Arabidopsis thaliana ASPG1, Protein ASPARTIC PROTEASE IN GUARD CELL 1 [Q9LS40]

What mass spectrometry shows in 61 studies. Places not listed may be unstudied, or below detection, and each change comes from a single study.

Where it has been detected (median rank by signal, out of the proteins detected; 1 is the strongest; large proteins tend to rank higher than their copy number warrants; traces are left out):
leaf trichomes: rank 94 of 940 (1 study)
seed: rank 270 of 4400 (2 studies, 270 to 280)
leaf epidermis: rank 600 of 3700 (1 study)
dry seed: rank 640 of 2800 (1 study)
leaf epidermis (Arabidopsis thaliana with Fusarium graminearum): rank 800 of 3600 (1 study)
leaf: rank 730 of 2500 (15 studies, middle half 580 to 910)
rosette: rank 1000 of 3800 (3 studies, 330 to 1600)
whole plant: rank 1400 of 4600 (5 studies, 700 to 2300)
seedling: rank 1400 of 4200 (18 studies, middle half 1000 to 1500)
shoot: rank 1700 of 4400 (5 studies, 1000 to 3000)
seedling (Arabidopsis thaliana with Actinacidiphila bryophytorum): rank 1500 of 2400 (1 study)
seedling (Arabidopsis thaliana with Actinacidiphila cocklensis): rank 1500 of 2400 (1 study)
root: rank 3200 of 5700 (4 studies, 2800 to 4500)

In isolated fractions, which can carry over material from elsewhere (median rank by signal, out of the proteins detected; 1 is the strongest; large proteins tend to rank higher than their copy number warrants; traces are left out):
leaf, apoplastic fluid: rank 22 of 1300 (1 study)
leaf apoplast, apoplastic fluid (Arabidopsis thaliana with Albugo candida): rank 75 of 2000 (1 study)
leaf apoplast, apoplastic fluid: rank 80 of 1400 (2 studies, 67 to 94)
leaf apoplast, apoplastic fluid (Arabidopsis thaliana with Albugo laibachii): rank 120 of 2000 (1 study)
leaf, cell wall: rank 210 of 2300 (1 study)
rosette, apoplast: rank 180 of 820 (1 study)
leaf, ammonium sulfate fraction: rank 330 of 1300 (1 study)
seed, polysomes: rank 800 of 5300 (1 study)
seed, monosomes: rank 990 of 6300 (1 study)
chloroplasts: rank 1100 of 3700 (1 study)

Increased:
Arabidopsis thaliana suspension cell cultures | phosphate vs phosphate-starved | 4.2-fold (n=4)
Arabidopsis thaliana suspension cell cultures | phosphite vs phosphate-starved | 2-fold (n=4)
Arabidopsis thaliana suspension cell cultures | phosphate vs phosphite | 1.9-fold (n=4)
apoplastic cell wall-associated proteins extracted with CaCl2 from rosettes of Arabidopsis thaliana accession Col-0 | cold acclimation vs non-acclimated | 1.7-fold (n=4)
apoplastic cell wall-associated proteins extracted with CaCl2 from rosettes of Arabidopsis thaliana accession N14 | cold acclimation vs non-acclimated | 1.6-fold (n=4)
seeds of Arabidopsis thaliana accession Col-0 | imbibed (48 h) vs freshly harvested seeds, polysomal fraction | 3.1-fold (n=3)
seeds of Arabidopsis thaliana accession Cvi-0 | imbibed (48 h) vs after-ripened seeds, monosomal fraction | 2.1-fold (n=3)
seedlings of Arabidopsis thaliana Col-0 | 150 mM NaCl for 2 days vs untreated, in Col-0 | 1.9-fold (n=3)
12-day-old Arabidopsis thaliana seedlings | snap33-1 mutant vs wild type | 1.7-fold (n=3)
Arabidopsis thaliana Col-0 plants | nitrogen starvation vs control with nitrogen | 2-fold (n=4)
Arabidopsis thaliana plants | nitrogen starvation vs control with nitrogen, in atg5 knockout | 2.1-fold (n=4)
Arabidopsis thaliana plants | nitrogen starvation vs control with nitrogen, in atg7 knockout | 2.6-fold (n=4)
Arabidopsis thaliana plants | nitrogen starvation vs control with nitrogen, in atg8 nine-gene mutant | 2.4-fold (n=4)

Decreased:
seeds of Arabidopsis thaliana Col-0 | 48 h vs 26 h after imbibition | 4.9-fold (n=3)
15-day-old Arabidopsis thaliana Col-0 seedlings grown on MS agar with 1% sucrose | cycloheximide (24 h) vs no cycloheximide (24 h), wild type | 1.9-fold (n=5)
whole Arabidopsis thaliana plants | var1-1 mutant vs wild type, under cold stress at 12 °C | 1.6-fold (n=3)
Arabidopsis thaliana Col-0 plants | carbon starvation vs control with carbon | 3-fold (n=4)
Arabidopsis thaliana plants | carbon starvation vs control with carbon, in atg5 knockout | 4.6-fold (n=4)
Arabidopsis thaliana plants | carbon starvation vs control with carbon, in atg7 knockout | 6.1-fold (n=4)
Arabidopsis thaliana plants | carbon starvation vs control with carbon, in atg8 nine-gene mutant | 3.8-fold (n=4)

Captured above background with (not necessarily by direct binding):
GFP-trap pull-downs from rosette leaves of Arabidopsis thaliana 6 h after Pf0-1 avrRps4 infiltration | SAG101-YFP pull-down vs YFP alone | 11-fold (n=4)
pull-downs from leaves of four-week-old Arabidopsis thaliana plants 24 h after inoculation with Pseudomonas syringae pv. maculicola ES4326 | K48-linked tetraubiquitin pull-down vs monoubiquitin | 2-fold (n=3)
anti-GFP pull-downs from leaves of adult Arabidopsis thaliana plants inoculated with Pseudomonas syringae pv. tomato DC3000 hrcC- | YFP-RH3 pull-down vs untransformed control, Pst DC3000 hrcC- inoculated | quantified only in RH3 hrcC- (n=3)
anti-GFP pull-downs from leaves of adult Arabidopsis thaliana plants inoculated with Pseudomonas syringae pv. tomato DC3000 (HopZ1a) | YFP-RH3 pull-down vs untransformed control, Pst DC3000 (HopZ1a) inoculated | quantified only in RH3 HopZ1a (n=3)

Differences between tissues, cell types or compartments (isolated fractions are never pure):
Arabidopsis thaliana | purified trichomes vs trichome-depleted leaf | 9.8-fold higher (n=4)